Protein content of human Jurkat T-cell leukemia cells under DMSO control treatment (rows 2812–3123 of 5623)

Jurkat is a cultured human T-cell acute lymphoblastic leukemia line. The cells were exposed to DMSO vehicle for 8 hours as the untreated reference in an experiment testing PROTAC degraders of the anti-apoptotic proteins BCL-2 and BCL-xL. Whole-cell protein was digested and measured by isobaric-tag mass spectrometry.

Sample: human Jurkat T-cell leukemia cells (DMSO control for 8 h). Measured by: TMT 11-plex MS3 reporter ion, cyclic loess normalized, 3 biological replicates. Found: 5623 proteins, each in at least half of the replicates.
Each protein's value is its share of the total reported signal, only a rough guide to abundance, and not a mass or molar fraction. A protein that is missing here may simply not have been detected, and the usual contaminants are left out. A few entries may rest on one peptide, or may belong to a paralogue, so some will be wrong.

General transcription factor 3C polypeptide 3 (GTF3C3): 23 ppm; WD repeat-containing protein 76 (WDR76): 23 ppm; Thyroid receptor-interacting protein 11 (TRIP11): 23 ppm; PDZ domain-containing protein GIPC1 (GIPC1): 23 ppm; Calpain small subunit 1 (CAPNS1): 23 ppm; Derlin-1 (DERL1): 23 ppm; Anaphase-promoting complex subunit 2 (ANAPC2): 23 ppm; Pre-mRNA-splicing regulator WTAP (WTAP): 23 ppm; Pre-mRNA cleavage complex 2 protein Pcf11 (PCF11): 23 ppm.
Glutaryl-CoA dehydrogenase, mitochondrial (GCDH): 23 ppm; Ras-responsive element-binding protein 1 (RREB1): 23 ppm; Transcriptional repressor p66-beta (GATAD2B): 23 ppm; Queuine tRNA-ribosyltransferase catalytic subunit 1 (QTRT1): 23 ppm; Formin-binding protein 4 (FNBP4): 23 ppm; Methionine--tRNA ligase, mitochondrial (MARS2): 23 ppm; NADH dehydrogenase [ubiquinone] iron-sulfur protein 7, mitochondrial (NDUFS7): 23 ppm; Calcium-transporting ATPase type 2C member 1 (ATP2C1): 23 ppm; Abl interactor 1 (ABI1): 23 ppm.
Baculoviral IAP repeat-containing protein 5 (BIRC5): 23 ppm; Tudor-interacting repair regulator protein (NUDT16L1): 23 ppm; Lysophospholipase-like protein 1 (LYPLAL1): 23 ppm; Mitochondrial intermediate peptidase (MIPEP): 23 ppm; Ribonuclease P protein subunit p40 (RPP40): 23 ppm; Protein S100-A10 (S100A10): 23 ppm; A-kinase anchor protein 9 (AKAP9): 23 ppm; ADP-ribosylation factor-like protein 6-interacting protein 1 (ARL6IP1): 23 ppm; Nipped-B-like protein (NIPBL): 23 ppm.
Serine/threonine-protein kinase WNK1 (WNK1): 23 ppm; Coiled-coil domain-containing protein 137 (CCDC137): 23 ppm; Protein AF1q (MLLT11): 23 ppm; ER membrane protein complex subunit 3 (EMC3): 23 ppm; Mitochondrial chaperone BCS1 (BCS1L): 23 ppm; Peroxisomal membrane protein PMP34 (SLC25A17): 23 ppm; COMM domain-containing protein 2 (COMMD2): 23 ppm; Diphthine methyl ester synthase (DPH5): 23 ppm; SAGA-associated factor 29 (SGF29): 23 ppm.
pre-mRNA 3' end processing protein WDR33 (WDR33): 22 ppm; WASH complex subunit 5 (WASHC5): 22 ppm; Xaa-Pro dipeptidase (PEPD): 22 ppm; RNA-binding protein 12B (RBM12B): 22 ppm; Protein virilizer homolog (VIRMA): 22 ppm; Cilia- and flagella-associated protein 298 (CFAP298): 22 ppm; Transcriptional adapter 1 (TADA1): 22 ppm; Pumilio homolog 2 (PUM2): 22 ppm; Focadhesin (FOCAD): 22 ppm.
Glutathione S-transferase Mu 4 (GSTM4): 22 ppm; Ataxin-2 (ATXN2): 22 ppm; Pericentrin (PCNT): 22 ppm; Dimethyladenosine transferase 1, mitochondrial (TFB1M): 22 ppm; Serine/threonine-protein kinase TAO3 (TAOK3): 22 ppm; EH domain-containing protein 4 (EHD4): 22 ppm; Nucleosome-remodeling factor subunit BPTF (BPTF): 22 ppm; Dual specificity tyrosine-phosphorylation-regulated kinase 1A (DYRK1A): 22 ppm; Nuclear speckle splicing regulatory protein 1 (NSRP1): 22 ppm.
Atlastin-2 (ATL2): 22 ppm; UDP-glucose 4-epimerase (GALE): 22 ppm; PCNA-associated factor (PCLAF): 22 ppm; ADP-ribosylation factor GTPase-activating protein 1 (ARFGAP1): 22 ppm; Transmembrane emp24 domain-containing protein 7 (TMED7): 22 ppm; Ribosome production factor 1 (RPF1): 22 ppm; Protein MIX23 (MIX23): 22 ppm; Glutamine synthetase (GLUL): 22 ppm; Ubiquitin carboxyl-terminal hydrolase 36 (USP36): 22 ppm.
Transcription initiation factor TFIID subunit 9 (TAF9): 22 ppm; Bromodomain-containing protein 1 (BRD1): 22 ppm; ARF GTPase-activating protein GIT1 (GIT1): 22 ppm; Guanine nucleotide-binding protein G(i) subunit alpha-3 (GNAI3): 22 ppm; Nucleolar protein 9 (NOP9): 22 ppm; Protein transport protein Sec24A (SEC24A): 22 ppm; RNA-binding protein 5 (RBM5): 22 ppm; Vacuolar fusion protein CCZ1 homolog (CCZ1/CCZ1B): 22 ppm; 18S rRNA (guanine-N(7))-methyltransferase (BUD23): 22 ppm.
Protein KTI12 homolog (KTI12): 22 ppm; A-kinase anchor protein 8-like (AKAP8L): 22 ppm; Protein transport protein Sec61 subunit gamma (SEC61G): 22 ppm; Sperm-associated antigen 7 (SPAG7): 22 ppm; General transcription and DNA repair factor IIH helicase subunit XPD (ERCC2): 22 ppm; Pre-mRNA-splicing factor SYF2 (SYF2): 22 ppm; Long-chain-fatty-acid--CoA ligase 6 (ACSL6): 22 ppm; GRIP and coiled-coil domain-containing protein 2 (GCC2): 22 ppm; Tubulin alpha chain-like 3 (TUBAL3): 22 ppm.
Exosome complex component RRP46 (EXOSC5): 22 ppm; Vacuolar ATPase assembly integral membrane protein VMA21 (VMA21): 22 ppm; Histone H2A type 1-J (H2AC14/H2AC12/H2AJ/…): 22 ppm; NAD kinase 2, mitochondrial (NADK2): 22 ppm; GPI-anchor transamidase component PIGU (PIGU): 22 ppm; Geranylgeranyl transferase type-2 subunit beta (RABGGTB): 22 ppm; Retinoid-inducible serine carboxypeptidase (SCPEP1): 21 ppm; BLOC-1-related complex subunit 5 (BORCS5): 21 ppm; Exosome complex component MTR3 (EXOSC6): 21 ppm.
U3 small nucleolar RNA-associated protein 25 homolog (UTP25): 21 ppm; Cytohesin-1 (CYTH1/CYTH2/CYTH3): 21 ppm; E3 ubiquitin-protein ligase Itchy homolog (ITCH): 21 ppm; Ankyrin repeat and MYND domain-containing protein 2 (ANKMY2): 21 ppm; Protein HGH1 homolog (HGH1): 21 ppm; Lymphocyte cytosolic protein 2 (LCP2): 21 ppm; Large ribosomal subunit protein uL15m (MRPL15): 21 ppm; CAP-Gly domain-containing linker protein 1 (CLIP1): 21 ppm; DNA (cytosine-5)-methyltransferase 3A (DNMT3A): 21 ppm.
2'-5'-oligoadenylate synthase 3 (OAS3): 21 ppm; Actin-related protein 2/3 complex subunit 1A (ARPC1A): 21 ppm; Ceramide synthase 2 (CERS2): 21 ppm; Transcription factor YY2 (YY2): 21 ppm; Active breakpoint cluster region-related protein (ABR): 21 ppm; NOP protein chaperone 1 (NOPCHAP1): 21 ppm; Protein CASC3 (CASC3): 21 ppm; Lysosomal protective protein (CTSA): 21 ppm; Phosphoinositide 3-kinase regulatory subunit 4 (PIK3R4): 21 ppm.
Histone-lysine N-methyltransferase SETD2 (SETD2): 21 ppm; Ankyrin repeat domain-containing protein 54 (ANKRD54): 21 ppm; Protein phosphatase 1F (PPM1F): 21 ppm; Complex I intermediate-associated protein 30, mitochondrial (NDUFAF1): 21 ppm; Large ribosomal subunit protein mL49 (MRPL49): 21 ppm; Zinc finger protein 706 (ZNF706): 21 ppm; Signal peptidase complex catalytic subunit SEC11C (SEC11C): 21 ppm; Exopolyphosphatase PRUNE1 (PRUNE1): 21 ppm; Glycerol-3-phosphate dehydrogenase 1-like protein (GPD1L): 21 ppm.
Cingulin (CGN): 21 ppm; Nondiscriminating glutamyl-tRNA synthetase EARS2, mitochondrial (EARS2): 21 ppm; Caspase-7 (CASP7): 21 ppm; High mobility group nucleosome-binding domain-containing protein 3 (HMGN3): 21 ppm; Chromatin accessibility complex protein 1 (CHRAC1): 21 ppm; Delta-aminolevulinic acid dehydratase (ALAD): 21 ppm; Coiled-coil domain-containing protein 117 (CCDC117): 21 ppm; RNA polymerase II subunit A C-terminal domain phosphatase (CTDP1): 21 ppm; Large ribosomal subunit protein uL2m (MRPL2): 21 ppm.
Cytoplasmic dynein 1 light intermediate chain 2 (DYNC1LI2): 21 ppm; Deoxyribose-phosphate aldolase (DERA): 21 ppm; Small ribosomal subunit protein mS35 (MRPS35): 21 ppm; NADH dehydrogenase [ubiquinone] 1 alpha subcomplex subunit 12 (NDUFA12): 21 ppm; Protein bicaudal D homolog 1 (BICD1): 21 ppm; Voltage-gated delayed rectifier potassium channel KCNH4 (KCNH4): 21 ppm; Acyl-CoA-binding protein (DBI): 21 ppm; COMM domain-containing protein 9 (COMMD9): 21 ppm; CDK-activating kinase assembly factor MAT1 (MNAT1): 21 ppm.
A-kinase anchor protein 1, mitochondrial (AKAP1): 21 ppm; Vacuolar protein-sorting-associated protein 36 (VPS36): 21 ppm; Ubiquitin carboxyl-terminal hydrolase 34 (USP34): 21 ppm; Trafficking protein particle complex subunit 5 (TRAPPC5): 21 ppm; Nuclear transcription factor Y subunit gamma (NFYC): 21 ppm; PRA1 family protein 2 (PRAF2): 21 ppm; Iron-responsive element-binding protein 2 (IREB2): 21 ppm; ATP-dependent DNA helicase DDX31 (DDX31): 21 ppm; 5'-deoxynucleotidase HDDC2 (HDDC2): 21 ppm.
Vacuolar protein sorting-associated protein 53 homolog (VPS53): 21 ppm; Ubiquitin-conjugating enzyme E2 R2 (UBE2R2): 21 ppm; U6 snRNA-associated Sm-like protein LSm7 (LSM7): 21 ppm; Putative ribosomal protein eL39-like 5 (RPL39P5/RPL39): 21 ppm; Lipid droplet-associated hydrolase (LDAH): 21 ppm; Phenylalanine--tRNA ligase, mitochondrial (FARS2): 20 ppm; Dephospho-CoA kinase domain-containing protein (DCAKD): 20 ppm; Integrator complex assembly factor WDR73 (WDR73): 20 ppm; Iron-sulfur clusters transporter ABCB7, mitochondrial (ABCB7): 20 ppm.
Kinetochore protein Spc24 (SPC24): 20 ppm; Choline/ethanolaminephosphotransferase 1 (CEPT1): 20 ppm; BolA-like protein 1 (BOLA1): 20 ppm; Segment polarity protein dishevelled homolog DVL-2 (DVL2): 20 ppm; CD82 antigen (CD82): 20 ppm; FYN-binding protein 1 (FYB1): 20 ppm; Beta-centractin (ACTR1B): 20 ppm; Inositol hexakisphosphate kinase 1 (IP6K1): 20 ppm; ER membrane protein complex subunit 8 (EMC8): 20 ppm.
Serine/threonine-protein phosphatase PP1-beta catalytic subunit (PPP1CB): 20 ppm; Nucleolar MIF4G domain-containing protein 1 (NOM1): 20 ppm; DNA repair protein XRCC4 (XRCC4): 20 ppm; Ubiquinol-cytochrome c reductase complex assembly factor 2 (UQCC2): 20 ppm; tRNA (34-2'-O)-methyltransferase regulator WDR6 (WDR6): 20 ppm; Protein transport protein Sec24B (SEC24B): 20 ppm; N-acetylglucosamine-6-sulfatase (GNS): 20 ppm; Serine/threonine-protein kinase PAK 4 (PAK4): 20 ppm; Programmed cell death protein 2 (PDCD2): 20 ppm.
rRNA methyltransferase 3, mitochondrial (MRM3): 20 ppm; Malonyl-CoA-acyl carrier protein transacylase, mitochondrial (MCAT): 20 ppm; Protein diaphanous homolog 2 (DIAPH2): 20 ppm; Exocyst complex component 5 (EXOC5): 20 ppm; U3 small nucleolar ribonucleoprotein protein IMP4 (IMP4): 20 ppm; Nuclear nucleic acid-binding protein C1D (C1D): 20 ppm; Meiotic nuclear division protein 1 homolog (MND1): 20 ppm; E3 ubiquitin-protein ligase ZNF598 (ZNF598): 20 ppm; Synaptophysin-like protein 1 (SYPL1): 20 ppm.
Sideroflexin-3 (SFXN3): 20 ppm; MAU2 chromatid cohesion factor homolog (MAU2): 20 ppm; Structural maintenance of chromosomes protein 5 (SMC5): 20 ppm; NADPH:adrenodoxin oxidoreductase, mitochondrial (FDXR): 20 ppm; Small ribosomal subunit protein uS15m (MRPS15): 20 ppm; Regulator of nonsense transcripts 3B (UPF3B): 20 ppm; SURP and G-patch domain-containing protein 1 (SUGP1): 20 ppm; Phosphatidylinositol 4-kinase type 2-alpha (PI4K2A): 20 ppm; Ceramide synthase 6 (CERS6): 20 ppm.
Zinc finger protein 428 (ZNF428): 20 ppm; Small ribosomal subunit protein bS1m (MRPS28): 20 ppm; Ubiquitin carboxyl-terminal hydrolase 8 (USP8): 20 ppm; Inner nuclear membrane protein Man1 (LEMD3): 20 ppm; Beta-galactosidase (GLB1): 20 ppm; Golgi SNAP receptor complex member 1 (GOSR1): 20 ppm; Tetratricopeptide repeat protein 27 (TTC27): 20 ppm; Dedicator of cytokinesis protein 10 (DOCK10): 20 ppm; Cyclin-dependent kinase 12 (CDK12): 20 ppm.
Proteolipid protein 2 (PLP2): 20 ppm; B-cell CLL/lymphoma 7 protein family member C (BCL7C): 20 ppm; Antizyme inhibitor 2 (AZIN2): 20 ppm; VPS35 endosomal protein-sorting factor-like (VPS35L): 20 ppm; SNARE-associated protein Snapin (SNAPIN): 20 ppm; Inverted formin-2 (INF2): 20 ppm; Nuclease EXOG, mitochondrial (EXOG): 20 ppm; BAG family molecular chaperone regulator 1 (BAG1): 20 ppm; ERI1 exoribonuclease 3 (ERI3): 20 ppm.
Vinculin (VCL): 20 ppm; Mitotic-spindle organizing protein 2B (MZT2B/MZT2A): 19 ppm; Tax1-binding protein 3 (TAX1BP3): 19 ppm; Probable RNA-binding protein 19 (RBM19): 19 ppm; Splicing regulator SDE2 (SDE2): 19 ppm; Sterile alpha motif domain-containing protein 1 (SAMD1): 19 ppm; ADP-ribosylhydrolase ARH3 (ADPRS): 19 ppm; Huntingtin (HTT): 19 ppm; UDP-glucose 6-dehydrogenase (UGDH): 19 ppm.
Sorting nexin-17 (SNX17): 19 ppm; Astrocytic phosphoprotein PEA-15 (PEA15): 19 ppm; Gamma-tubulin complex component 2 (TUBGCP2): 19 ppm; Threonylcarbamoyladenosine tRNA methylthiotransferase (CDKAL1): 19 ppm; Gamma-tubulin complex component 5 (TUBGCP5): 19 ppm; Nuclear factor NF-kappa-B p105 subunit (NFKB1): 19 ppm; Histone acetyltransferase p300 (EP300/CREBBP): 19 ppm; Bis(5'-nucleosyl)-tetraphosphatase [asymmetrical] (NUDT2): 19 ppm; Cytochrome b-245 light chain (CYBA): 19 ppm.
Vesicle-associated membrane protein 7 (VAMP7): 19 ppm; Clathrin light chain B (CLTB): 19 ppm; Pyridoxal kinase (PDXK): 19 ppm; Exocyst complex component 6B (EXOC6B): 19 ppm; Dipeptidyl peptidase 9 (DPP9): 19 ppm; Endoplasmic reticulum-Golgi intermediate compartment protein 3 (ERGIC3): 19 ppm; RNA polymerase I-specific transcription initiation factor RRN3 (RRN3): 19 ppm; Delta-1-pyrroline-5-carboxylate dehydrogenase, mitochondrial (ALDH4A1): 19 ppm; Spliceosome-associated protein CWC27 homolog (CWC27): 19 ppm.
Tetratricopeptide repeat protein 33 (TTC33): 19 ppm; TraB domain-containing protein (TRABD): 19 ppm; CLIP-associating protein 1 (CLASP1): 19 ppm; Vacuolar-sorting protein SNF8 (SNF8): 19 ppm; Retinal rod rhodopsin-sensitive cGMP 3',5'-cyclic phosphodiesterase subunit delta (PDE6D): 19 ppm; Nicastrin (NCSTN): 19 ppm; Aurora kinase A (AURKA): 19 ppm; RNA-binding protein FXR2 (FXR2): 19 ppm; Haloacid dehalogenase-like hydrolase domain-containing protein 2 (HDHD2): 18 ppm.
Dual E2 ubiquitin-conjugating enzyme/E3 ubiquitin-protein ligase BIRC6 (BIRC6): 18 ppm; Proto-oncogene c-Rel (REL): 18 ppm; Testis-specific Y-encoded-like protein 5 (TSPYL5): 18 ppm; Golgi phosphoprotein 3 (GOLPH3): 18 ppm; ATPase family gene 2 protein homolog B (AFG2B): 18 ppm; Myosin light chain kinase, smooth muscle (MYLK): 18 ppm; Tubulin beta-8 chain (TUBB8): 18 ppm; Thiosulfate sulfurtransferase (TST): 18 ppm; TELO2-interacting protein 1 homolog (TTI1): 18 ppm.
Serine/threonine-protein phosphatase 4 regulatory subunit 2 (PPP4R2): 18 ppm; Diphosphoinositol polyphosphate phosphohydrolase 1 (NUDT3): 18 ppm; Peroxisomal biogenesis factor 3 (PEX3): 18 ppm; CTD nuclear envelope phosphatase 1 (CTDNEP1): 18 ppm; Disco-interacting protein 2 homolog B (DIP2B): 18 ppm; Calcium load-activated calcium channel (TMCO1): 18 ppm; Large ribosomal subunit protein bL17m (MRPL17): 18 ppm; Target of Myb1 membrane trafficking protein (TOM1): 18 ppm; Protein FAM32A (FAM32A): 18 ppm.
Riboflavin kinase (RFK): 18 ppm; Protein kish-A (TMEM167A): 18 ppm; Disks large homolog 1 (DLG1): 18 ppm; Rab3 GTPase-activating protein catalytic subunit (RAB3GAP1): 18 ppm; Glia maturation factor beta (GMFB): 18 ppm; NADH dehydrogenase [ubiquinone] 1 alpha subcomplex assembly factor 4 (NDUFAF4): 18 ppm; Phosphatidylinositol 3-kinase catalytic subunit type 3 (PIK3C3): 18 ppm; Transmembrane protein 263 (TMEM263): 18 ppm; Methylcrotonoyl-CoA carboxylase beta chain, mitochondrial (MCCC2): 18 ppm.
Golgi apparatus protein 1 (GLG1): 18 ppm; Mannose-1-phosphate guanylyltransferase catalytic subunit beta (GMPPB): 18 ppm; Regulatory-associated protein of mTOR (RPTOR): 18 ppm; WD repeat-containing protein 44 (WDR44): 18 ppm; Utrophin (UTRN): 18 ppm; Alpha-ketoglutarate dehydrogenase component 4 (KGD4): 18 ppm; tRNA (adenine(58)-N(1))-methyltransferase catalytic subunit TRMT61A (TRMT61A): 18 ppm; Protein NEDD1 (NEDD1): 18 ppm; FUN14 domain-containing protein 2 (FUNDC2): 18 ppm.
Zinc finger CCCH domain-containing protein 7B (ZC3H7B): 18 ppm; Integrator complex subunit 6 (INTS6): 18 ppm; Pre-mRNA-splicing factor CWC25 homolog (CWC25): 18 ppm; U3 small nucleolar RNA-associated protein 6 homolog (UTP6): 18 ppm; TATA-box-binding protein (TBP/TBPL2): 18 ppm; Syntaxin-8 (STX8): 18 ppm; DNA excision repair protein ERCC-1 (ERCC1): 18 ppm; TNF receptor-associated factor 2 (TRAF2): 18 ppm; Oligosaccharyltransferase complex subunit OSTC (OSTC): 18 ppm.
Partitioning defective 3 homolog (PARD3): 18 ppm; Nuclear transcription factor Y subunit beta (NFYB): 18 ppm; Uroporphyrinogen decarboxylase (UROD): 18 ppm; E3 ubiquitin-protein ligase CHIP (STUB1): 18 ppm; HAUS augmin-like complex subunit 3 (HAUS3): 18 ppm; Ras-related protein Rap-2b (RAP2B): 18 ppm; Arachidonate 5-lipoxygenase-activating protein (ALOX5AP): 18 ppm; Dedicator of cytokinesis protein 7 (DOCK7): 17 ppm; E3 ubiquitin-protein ligase CBL (CBL): 17 ppm.
Rho GTPase-activating protein 35 (ARHGAP35): 17 ppm; Rab GTPase-activating protein 1 (RABGAP1): 17 ppm; tRNA N(3)-cytidine methyltransferase METTL2A (METTL2A/METTL2B): 17 ppm; Bromodomain-containing protein 8 (BRD8): 17 ppm; Ras-related protein Rab-22A (RAB22A/RAB31): 17 ppm; Forkhead box protein K1 (FOXK1): 17 ppm; DNA mismatch repair protein Mlh1 (MLH1): 17 ppm; Long-chain fatty acid transport protein 4 (SLC27A4): 17 ppm; U3 small nucleolar RNA-associated protein NOL7 (NOL7): 17 ppm.
DDRGK domain-containing protein 1 (DDRGK1): 17 ppm; Aspartyl aminopeptidase (DNPEP): 17 ppm; Sodium-dependent multivitamin transporter (SLC5A6): 17 ppm; 7SK snRNA methylphosphate capping enzyme (MEPCE): 17 ppm; CCR4-NOT transcription complex subunit 7 (CNOT7): 17 ppm; Ubiquinol-cytochrome c reductase complex assembly factor 1 (UQCC1): 17 ppm.